## betT, High-affinity choline transport protein, Bordetella pertussis

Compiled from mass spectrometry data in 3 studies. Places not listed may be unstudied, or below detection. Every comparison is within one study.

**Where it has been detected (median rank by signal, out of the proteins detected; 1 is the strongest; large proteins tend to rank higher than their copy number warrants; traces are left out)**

* cultured cells — rank 850 of 1900 (2 studies, 780 to 910)

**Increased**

* hfq deletion vs wild type, both in iron-depleted medium, in Bordetella pertussis Tohama I cultured in Steiner-Scholte medium: quantified only in hfq mutant iron-depleted (n=4)

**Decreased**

* iron-depleted vs iron-replete medium, wild type, in Bordetella pertussis Tohama I cultured in Steiner-Scholte medium: quantified only in WT iron-replete (n=4)